**hecd-1 – E3 ubiquitin-protein ligase hecd-1 in Caenorhabditis elegans [V6CLA2]**

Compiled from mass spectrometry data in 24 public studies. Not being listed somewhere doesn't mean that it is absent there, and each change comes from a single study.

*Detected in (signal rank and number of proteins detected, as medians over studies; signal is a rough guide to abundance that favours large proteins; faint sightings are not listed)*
* young adult; #490 of 5200 (2 studies, 220 to 760)
* whole animal; #630 of 4700 (2 studies, 570 to 680)
* gravid adult; #640 of 3400 (1 study)
* gonad; #790 of 2500 (1 study)
* embryo; #710 of 1900 (1 study)
* larva; #1100 of 3300 (1 study)
* adult worm; #890 of 2100 (1 study)
* whole organism; #1300 of 4100 (6 studies, 830 to 2500)
* dauer larva; #1300 of 3100 (1 study)
* intestine; #1100 of 1800 (1 study)
* whole body; #1900 of 5100 (5 studies, 1000 to 3500)

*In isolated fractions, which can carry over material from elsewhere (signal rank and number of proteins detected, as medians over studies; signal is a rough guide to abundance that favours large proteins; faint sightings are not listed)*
* whole animal, insoluble fraction; #450 of 3900 (1 study)
* whole-animal lysate, insoluble fraction; #530 of 2700 (1 study)
* whole animal, polysomes; #690 of 2900 (1 study)

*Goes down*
* soluble fraction of lysate from non-synchronized hsp-17 deletion Caenorhabditis elegans heated at 37 °C; added Sip1 vs no added chaperone: 3× (n=4)
* whole adult C. elegans worms; day 5 vs day 1 of adulthood, wild type: 1.5× (n=4)
* whole adult C. elegans worms; daf-2(e1370) vs wild type, both at day 15 of adulthood: 2.2× (n=4)

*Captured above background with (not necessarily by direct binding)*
* immunoprecipitates from wild-type Caenorhabditis elegans at day 5 of adulthood; anti-Lys48-linked polyubiquitin IP vs anti-FLAG control IP: quantified only in K48 polyUb IP (n=3)
* streptavidin pull-downs from L4-stage Caenorhabditis elegans worms grown on OP50 with biotin at 25 C; MSTR-1::TurboID pull-down vs wild-type N2 (no TurboID): quantified only in MSTR-1 TurboID (n=3)
* antiserum co-immunoprecipitations from lysate of mixed-stage Caenorhabditis elegans worms; Sip1 pull-down vs pre-immune serum control, at 20 °C: 2.1× (n=3)
* antiserum co-immunoprecipitations from lysate of mixed-stage Caenorhabditis elegans worms; Hsp16.2 pull-down vs pre-immune serum control, at 20 °C: 2.3× (n=3)
* anti-FLAG immunoprecipitates from extracts of young adult Caenorhabditis elegans; TEBP-1::3xFLAG IP vs untagged N2 IP: 2.2× (n=4, technical repeats)

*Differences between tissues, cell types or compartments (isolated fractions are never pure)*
* Caenorhabditis elegans; gonad vs intestine, single-worm tissue: 11× higher (n=6)
* Caenorhabditis elegans; gonad vs intestine: 6.4× higher (n=3)